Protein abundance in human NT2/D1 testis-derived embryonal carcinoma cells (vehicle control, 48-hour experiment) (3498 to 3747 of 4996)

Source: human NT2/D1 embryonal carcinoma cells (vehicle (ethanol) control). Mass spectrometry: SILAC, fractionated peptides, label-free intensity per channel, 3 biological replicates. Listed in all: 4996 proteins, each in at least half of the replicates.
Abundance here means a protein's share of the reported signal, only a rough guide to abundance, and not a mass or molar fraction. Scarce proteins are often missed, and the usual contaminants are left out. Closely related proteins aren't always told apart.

Zinc finger CCCH domain-containing protein 13 (ZC3H13): 7.1 ppm; Protein kinase C and casein kinase substrate in neurons protein 1 (PACSIN1): 7.1 ppm; Forkhead box protein I3 (FOXI3/FOXI1/FOXI2): 7.1 ppm; Immunoglobulin superfamily member 11 (IGSF11): 7.1 ppm; Segment polarity protein dishevelled homolog DVL-2 (DVL2): 7.1 ppm; Protein Smaug homolog 2 (SAMD4B): 7.1 ppm; Sigma non-opioid intracellular receptor 1 (SIGMAR1): 7.1 ppm; Centrosomal protein 43 (CEP43): 7.1 ppm; Protein disulfide-isomerase TMX3 (TMX3): 7.1 ppm; Serine/threonine-protein phosphatase 2B catalytic subunit beta isoform (PPP3CB): 7.1 ppm; Dehydrogenase/reductase SDR family member 6 (BDH2): 7.1 ppm; Histone-lysine N-methyltransferase SMYD3 (SMYD3): 7.1 ppm; Mediator of RNA polymerase II transcription subunit 14 (MED14): 7.1 ppm; RNA guanine-N7 methyltransferase activating subunit (RAMAC): 7.1 ppm; Mediator of RNA polymerase II transcription subunit 27 (MED27): 7.1 ppm; NEDD8-conjugating enzyme UBE2F (UBE2F): 7 ppm.
Cytochrome P450 20A1 (CYP20A1): 7 ppm; Kelch-like protein 42 (KLHL42): 7 ppm; RecQ-like DNA helicase BLM (BLM): 7 ppm; Cyclin-dependent kinase 13 (CDK13): 7 ppm; Anaphase-promoting complex subunit 7 (ANAPC7): 7 ppm; Girdin (CCDC88A): 7 ppm; Mitochondrial chaperone BCS1 (BCS1L): 7 ppm, detected in 2 of 3; Transmembrane protein 209 (TMEM209): 7 ppm; F-box only protein 2 (FBXO2): 7 ppm; Dystrobrevin beta (DTNB): 7 ppm, detected in 2 of 3; Inhibitor of nuclear factor kappa-B kinase-interacting protein (IKBIP): 7 ppm; Zinc-regulated GTPase metalloprotein activator 1E (ZNG1E/ZNG1C/ZNG1A/…): 7 ppm; Inhibitor of nuclear factor kappa-B kinase subunit alpha (CHUK): 6.9 ppm; Pre-B-cell leukemia transcription factor 1 (PBX1): 6.9 ppm; Lysosomal thioesterase PPT2 (PPT2): 6.9 ppm; Zinc finger FYVE domain-containing protein 16 (ZFYVE16): 6.9 ppm.
Galactokinase (GALK1): 6.9 ppm; Glutathione S-transferase kappa 1 (GSTK1): 6.9 ppm; Serum paraoxonase/arylesterase 2 (PON2): 6.9 ppm; WASH complex subunit 4 (WASHC4): 6.9 ppm; 1-acyl-sn-glycerol-3-phosphate acyltransferase delta (AGPAT4): 6.9 ppm; Coiled-coil domain-containing protein 50 (CCDC50): 6.9 ppm; AT-rich interactive domain-containing protein 4B (ARID4B): 6.9 ppm; Armadillo repeat-containing protein 8 (ARMC8): 6.8 ppm; NEDD4-binding protein 1 (N4BP1): 6.8 ppm; G2/mitotic-specific cyclin-B2 (CCNB2): 6.8 ppm; Putative RNA-binding protein 15B (RBM15B): 6.8 ppm; Receptor-type tyrosine-protein phosphatase zeta (PTPRZ1): 6.8 ppm; Translational activator of cytochrome c oxidase 1 (TACO1): 6.8 ppm; Nicotinate phosphoribosyltransferase (NAPRT): 6.8 ppm; Uncharacterized protein C1orf50 (C1orf50): 6.8 ppm; Conserved oligomeric Golgi complex subunit 4 (COG4): 6.8 ppm.
E3 ubiquitin-protein ligase ZNF598 (ZNF598): 6.8 ppm; N-alpha-acetyltransferase 40 (NAA40): 6.8 ppm; E3 ubiquitin-protein ligase ZNRF2 (ZNRF2): 6.8 ppm; Cofilin-2 (CFL2): 6.7 ppm; tRNA N6-adenosine threonylcarbamoyltransferase (OSGEP): 6.7 ppm; Kunitz-type protease inhibitor 1 (SPINT1): 6.7 ppm; Myoferlin (MYOF/ATP6V0B/ATP2C2): 6.7 ppm; Ras-related protein Rab-8B (RAB8B): 6.7 ppm; Torsin-1A-interacting protein 2 (TOR1AIP2): 6.7 ppm; DNA replication complex GINS protein PSF2 (GINS2): 6.7 ppm; Gasdermin-E (GSDME): 6.7 ppm; Maspardin (SPG21): 6.7 ppm; Tectonin beta-propeller repeat-containing protein 1 (TECPR1/NFE2L2): 6.7 ppm; Phosducin-like protein (PDCL): 6.7 ppm; Mitotic spindle assembly checkpoint protein MAD2B (MAD2L2): 6.7 ppm; Syntaxin-8 (STX8): 6.7 ppm.
E3 ubiquitin-protein ligase RNF10 (RNF10): 6.7 ppm; Transcription factor Sp3 (SP3): 6.6 ppm, detected in 2 of 3; Roquin-1 (RC3H1): 6.6 ppm; Protein RER1 (RER1): 6.6 ppm; AMP deaminase 2 (AMPD2): 6.6 ppm; EF-hand domain-containing protein D1 (EFHD1): 6.6 ppm; Protein PAT1 homolog 1 (PATL1): 6.6 ppm; Zinc finger protein 706 (ZNF706): 6.6 ppm; Protein arginine N-methyltransferase 7 (PRMT7): 6.6 ppm, detected in 2 of 3; Ubiquitin-like protein 4A (UBL4A): 6.6 ppm; BRCA1-associated protein (BRAP): 6.6 ppm; Small kinetochore-associated protein (KNSTRN): 6.5 ppm; PRA1 family protein 2 (PRAF2): 6.5 ppm; 5-cytosine rRNA methyltransferase NSUN4 (NSUN4): 6.5 ppm; GPI-anchor transamidase component PIGU (PIGU): 6.5 ppm; Non-histone chromosomal protein HMG-14 (HMGN1): 6.5 ppm.
Vinexin (SORBS3): 6.5 ppm; Putative lipid scramblase CLPTM1 (CLPTM1): 6.5 ppm; Shootin-1 (SHTN1): 6.5 ppm; SWI/SNF complex subunit SMARCC2 (SMARCC2): 6.5 ppm; Mothers against decapentaplegic homolog 5 (SMAD5): 6.5 ppm; Secretory carrier-associated membrane protein 1 (SCAMP1): 6.5 ppm; Mitochondrial amidoxime-reducing component 1 (MTARC1): 6.4 ppm; Cell surface glycoprotein MUC18 (MCAM): 6.4 ppm; Centrosomal protein of 162 kDa (CEP162/MAP4): 6.4 ppm; Annexin A4 (ANXA4): 6.4 ppm; Protein TASOR (TASOR): 6.4 ppm; Nucleolar complex protein 3 homolog (NOC3L): 6.4 ppm; Rho guanine nucleotide exchange factor 11 (ARHGEF11): 6.4 ppm; PHD finger protein 3 (PHF3): 6.4 ppm; Cytoplasmic protein NCK2 (NCK2): 6.4 ppm; Ubiquitin-conjugating enzyme E2 G1 (UBE2G1): 6.4 ppm.
Serine/threonine-protein kinase ULK3 (ULK3): 6.4 ppm; Cystathionine gamma-lyase (CTH): 6.4 ppm, detected in 2 of 3; Signal transducing adapter molecule 2 (STAM2): 6.3 ppm; Glypican-6 (GPC6): 6.3 ppm; Ribonuclease P protein subunit p40 (RPP40): 6.3 ppm; Golgi pH regulator A (GPR89A/GPR89B): 6.3 ppm; BSD domain-containing protein 1 (BSDC1): 6.3 ppm; Origin recognition complex subunit 1 (ORC1): 6.3 ppm; Pygopus homolog 2 (PYGO2): 6.3 ppm; E3 ubiquitin-protein ligase Itchy homolog (ITCH): 6.3 ppm; Man(5)GlcNAc(2)-PP-dolichol translocation protein RFT1 (RFT1): 6.3 ppm; Serine hydrolase BPHL (BPHL): 6.3 ppm; E3 ubiquitin-protein ligase Hakai (CBLL1): 6.3 ppm; ADP-ribosylation factor-binding protein GGA1 (GGA1): 6.3 ppm; Cyclin-dependent kinase 19 (CDK19): 6.3 ppm; Checkpoint protein HUS1 (HUS1): 6.3 ppm.
Chromatin remodeling regulator CECR2 (CECR2): 6.3 ppm; Mitogen-activated protein kinase 3 (MAPK3): 6.2 ppm; Cadherin-2 (CDH2): 6.2 ppm; Endoribonuclease Dicer (DICER1): 6.2 ppm; Ras-related protein Rab-23 (RAB23): 6.2 ppm; Calcium/calmodulin-dependent protein kinase type II subunit gamma (CAMK2G): 6.2 ppm; Leucine-rich repeat and calponin homology domain-containing protein 4 (LRCH4): 6.2 ppm; Integrator complex subunit 5 (INTS5): 6.2 ppm; Mediator of RNA polymerase II transcription subunit 16 (MED16): 6.2 ppm; Protein ENL (MLLT1): 6.2 ppm; Ubiquitin thioesterase otulin (OTULIN): 6.2 ppm; Nectin-1 (NECTIN1): 6.2 ppm; tRNA wybutosine-synthesizing protein 3 homolog (TYW3): 6.2 ppm; Proline-rich AKT1 substrate 1 (AKT1S1): 6.2 ppm; TATA box-binding protein-like 1 (TBPL1): 6.2 ppm; Collagen alpha-1(IV) chain (COL4A1/COL4A5): 6.2 ppm.
Protein pelota homolog (PELO): 6.1 ppm; PAX-interacting protein 1 (PAXIP1): 6.1 ppm; Arginine-glutamic acid dipeptide repeats protein (RERE): 6.1 ppm; Golgi-resident adenosine 3',5'-bisphosphate 3'-phosphatase (BPNT2): 6.1 ppm; Na(+)/H(+) exchange regulatory cofactor NHE-RF2 (NHERF2): 6.1 ppm, detected in 2 of 3; Wee1-like protein kinase (WEE1): 6.1 ppm; RING-type E3 ubiquitin-protein ligase PPIL2 (PPIL2): 6.1 ppm; REST corepressor 3 (RCOR3): 6.1 ppm; Protein SSXT (SS18): 6.1 ppm; Double-stranded RNA-binding protein Staufen homolog 2 (STAU2): 6.1 ppm, detected in 2 of 3; Calpain-7 (CAPN7): 6.1 ppm; Guanine nucleotide-binding protein subunit alpha-11 (GNA11): 6 ppm; Denticleless protein homolog (DTL): 6 ppm; Nucleoporin NUP42 (NUP42): 6 ppm; Protein FRG1 (FRG1): 6 ppm; Transgelin-3 (TAGLN3): 6 ppm.
NCK-interacting protein with SH3 domain (NCKIPSD): 6 ppm; Volume-regulated anion channel subunit LRRC8A (LRRC8A): 6 ppm; Exocyst complex component 8 (EXOC8): 6 ppm; Activating signal cointegrator 1 (TRIP4): 6 ppm; Plexin-B2 (PLXNB2): 6 ppm; Histone acetyltransferase p300 (EP300): 5.9 ppm; Gem-associated protein 6 (GEMIN6): 5.9 ppm; Bromodomain-containing protein 7 (BRD7): 5.9 ppm; Ectonucleotide pyrophosphatase/phosphodiesterase family member 1 (ENPP1): 5.9 ppm; Phospholipase B-like 1 (PLBD1): 5.9 ppm; Pre-mRNA-processing factor 17 (CDC40): 5.9 ppm; Rab5 GDP/GTP exchange factor (RABGEF1): 5.9 ppm; Alpha/beta hydrolase domain-containing protein 17B (ABHD17B): 5.9 ppm; Carbonyl reductase [NADPH] 3 (CBR3): 5.9 ppm; Pyridoxine-5'-phosphate oxidase (PNPO): 5.9 ppm; Inhibitor of growth protein 1 (ING1): 5.9 ppm.
Equilibrative nucleoside transporter 1 (SLC29A1): 5.9 ppm, detected in 2 of 3; N-acetylgalactosaminyltransferase 7 (GALNT7): 5.9 ppm; Dystrophin (DMD): 5.9 ppm; DNA-directed RNA polymerase III subunit RPC7 (POLR3G): 5.9 ppm; BTB/POZ domain-containing protein KCTD1 (KCTD1): 5.9 ppm; UPF0547 protein C16orf87 (C16orf87): 5.9 ppm; Metalloreductase STEAP3 (STEAP3): 5.9 ppm, detected in 2 of 3; TOX high mobility group box family member 4 (TOX4): 5.9 ppm; Ethanolamine-phosphate cytidylyltransferase (PCYT2): 5.9 ppm; Mitochondrial import receptor subunit TOM6 homolog (TOMM6): 5.9 ppm; DNA/RNA-binding protein KIN17 (KIN): 5.9 ppm; Protein LTV1 homolog (LTV1): 5.9 ppm; Baculoviral IAP repeat-containing protein 5 (BIRC5): 5.9 ppm; Presenilin-1 (PSEN1): 5.9 ppm; Protein O-glucosyltransferase 1 (POGLUT1): 5.8 ppm; Clathrin light chain B (CLTB): 5.8 ppm.
NADH dehydrogenase [ubiquinone] 1 beta subcomplex subunit 6 (NDUFB6): 5.8 ppm; Calpain-5 (CAPN5): 5.8 ppm, detected in 2 of 3; Kinesin light chain 4 (KLC4): 5.8 ppm; Multiple inositol polyphosphate phosphatase 1 (MINPP1): 5.8 ppm; NOP protein chaperone 1 (NOPCHAP1): 5.8 ppm; ADP-ribosylation factor-binding protein GGA2 (GGA2): 5.8 ppm; DDB1- and CUL4-associated factor 8 (DCAF8): 5.8 ppm; COMM domain-containing protein 4 (COMMD4): 5.8 ppm; Focadhesin (FOCAD): 5.8 ppm; Suppressor of IKBKE 1 (SIKE1): 5.8 ppm, detected in 2 of 3; Ufm1-specific protease 2 (UFSP2): 5.8 ppm; Queuosine 5'-phosphate N-glycosylase/hydrolase (QNG1): 5.8 ppm; Periplakin (PPL): 5.8 ppm; Protein phosphatase 1F (PPM1F): 5.8 ppm; Exopolyphosphatase PRUNE1 (PRUNE1): 5.8 ppm; Coiled-coil domain-containing protein 9 (CCDC9): 5.8 ppm.
Sialidase-1 (NEU1): 5.8 ppm; Vacuolar-sorting protein SNF8 (SNF8): 5.8 ppm; tRNA-dihydrouridine(47) synthase [NAD(P)(+)]-like (DUS3L): 5.8 ppm; TIMELESS-interacting protein (TIPIN): 5.8 ppm; CCR4-NOT transcription complex subunit 10 (CNOT10): 5.8 ppm; 1-acyl-sn-glycerol-3-phosphate acyltransferase alpha (AGPAT1): 5.8 ppm; Cytoplasmic 60S subunit biogenesis factor ZNF622 (ZNF622): 5.7 ppm; Retinol-binding protein 1 (RBP1): 5.7 ppm; TAF6-like RNA polymerase II p300/CBP-associated factor-associated factor 65 kDa subunit 6L (TAF6L): 5.7 ppm; ESF1 homolog (ESF1): 5.7 ppm, detected in 2 of 3; 1-acyl-sn-glycerol-3-phosphate acyltransferase epsilon (AGPAT5): 5.7 ppm; NPC intracellular cholesterol transporter 2 (NPC2): 5.7 ppm; Actin-binding LIM protein 1 (ABLIM1): 5.7 ppm; Protein farnesyltransferase subunit beta (FNTB): 5.7 ppm; Prokineticin-2 (PROK2/ZSCAN22): 5.7 ppm; Protein SDA1 homolog (SDAD1): 5.7 ppm.
Disabled homolog 2-interacting protein (DAB2IP): 5.7 ppm; Threonine synthase-like 1 (THNSL1): 5.7 ppm; Actin-binding LIM protein 2 (ABLIM2): 5.7 ppm; Integrator complex subunit 7 (INTS7): 5.7 ppm; Probable ATP-dependent RNA helicase DHX40 (DHX40): 5.7 ppm; SLAIN motif-containing protein 2 (SLAIN2): 5.6 ppm; SKA complex subunit 1 (SKA1): 5.6 ppm; Dysferlin (DYSF): 5.6 ppm; Cytosolic arginine sensor for mTORC1 subunit 2 (CASTOR2): 5.6 ppm; Ribosomal protein S6 kinase alpha-3 (RPS6KA3): 5.6 ppm; Vesicle-associated membrane protein 7 (VAMP7): 5.6 ppm; VIP36-like protein (LMAN2L): 5.6 ppm; Ergosterol biosynthetic protein 28 homolog (ERG28): 5.6 ppm; CAAX prenyl protease 2 (RCE1): 5.6 ppm; Transmembrane protein 230 (TMEM230): 5.6 ppm; Versican core protein (VCAN): 5.6 ppm.
Gem-associated protein 2 (GEMIN2): 5.6 ppm; Prenylcysteine oxidase 1-like (PCYOX1L): 5.6 ppm; RNA demethylase ALKBH5 (ALKBH5): 5.6 ppm; Testis development-related protein (TDRP): 5.6 ppm; Protein FAM83D (FAM83D): 5.6 ppm; Myeloid differentiation primary response protein MyD88 (MYD88): 5.6 ppm; Protein HTATIP2 (HTATIP2): 5.6 ppm; Centrosomal protein of 85 kDa (CEP85): 5.5 ppm; NADH dehydrogenase [ubiquinone] 1 alpha subcomplex subunit 6 (NDUFA6): 5.5 ppm; Plexin-B1 (PLXNB1): 5.5 ppm; Ciliary neurotrophic factor receptor subunit alpha (CNTFR): 5.5 ppm; Ashwin (C2orf49): 5.5 ppm; Centrin-3 (CETN3): 5.5 ppm; Lipoxygenase homology domain-containing protein 1 (LOXHD1): 5.5 ppm, detected in 2 of 3; Armadillo repeat-containing X-linked protein 2 (ARMCX2): 5.5 ppm; Gamma-soluble NSF attachment protein (NAPG): 5.5 ppm.
Biorientation of chromosomes in cell division protein 1 (BOD1): 5.5 ppm; Sphingolipid delta(4)-desaturase DES1 (DEGS1): 5.5 ppm; Integrator complex subunit 8 (INTS8): 5.5 ppm; E3 ubiquitin-protein ligase makorin-2 (MKRN2): 5.5 ppm; Ribosomal RNA-processing protein 8 (RRP8): 5.5 ppm; Mitogen-activated protein kinase kinase kinase 20 (MAP3K20): 5.5 ppm; CDP-diacylglycerol--inositol 3-phosphatidyltransferase (CDIPT): 5.4 ppm; Proteasome assembly chaperone 3 (PSMG3): 5.4 ppm; U4/U6.U5 small nuclear ribonucleoprotein 27 kDa protein (SNRNP27): 5.4 ppm; Adaptin ear-binding coat-associated protein 2 (NECAP2): 5.4 ppm.